Title: Saccharomyces cerevisiae TVP38 (Golgi apparatus membrane protein TVP38)

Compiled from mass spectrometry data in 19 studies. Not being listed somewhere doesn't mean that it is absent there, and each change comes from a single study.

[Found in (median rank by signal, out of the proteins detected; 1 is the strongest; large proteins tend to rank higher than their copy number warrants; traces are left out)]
* cultured cells: rank 2100 of 3900 (14 studies, middle half 1700 to 2300)

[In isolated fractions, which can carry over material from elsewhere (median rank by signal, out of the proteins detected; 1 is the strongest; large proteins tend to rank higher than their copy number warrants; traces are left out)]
* cultured cells, ER membranes, Rtn1 immunoisolation: rank 620 of 2300 (1 study)
* cultured cells, ER membranes, Elo3 immunoisolation: rank 610 of 2100 (1 study)

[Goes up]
* wild-type Saccharomyces cerevisiae cells grown in SCD medium; tunicamycin (4 h) vs untreated, in rpn4 deletion cells: 1.6x (n=4)
* vacuoles isolated from Saccharomyces cerevisiae cells; vps1 deletion vs wild type: 4.9x (n=3)

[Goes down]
* clarified lysate of Saccharomyces cerevisiae BY4742 cells from log-phase culture; desiccated and rehydrated soluble fraction vs total lysate: 2.5x (n=3)

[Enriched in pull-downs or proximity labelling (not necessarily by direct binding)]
* anti-ALFA pull-downs from Saccharomyces cerevisiae cells; ALFA-tagged Lcb1 lacking transmembrane helix 1 pull-down vs untagged control pull-down: 3x (n=3)

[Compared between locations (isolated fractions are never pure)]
* Saccharomyces cerevisiae cells expressing Elo3 bait grown in SCD complete medium; Elo3-isolated ER membranes vs whole cell lysate: 10x higher (n=3)
* Saccharomyces cerevisiae cells expressing Rtn1 bait grown in SCD complete medium; Rtn1-isolated ER membranes vs whole cell lysate: 10x higher (n=3)

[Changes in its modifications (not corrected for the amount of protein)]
* T327 phosphorylation (P36164): Saccharomyces cerevisiae BY4741 cells; starvation vs exponential growth: 7.3x higher (n=2)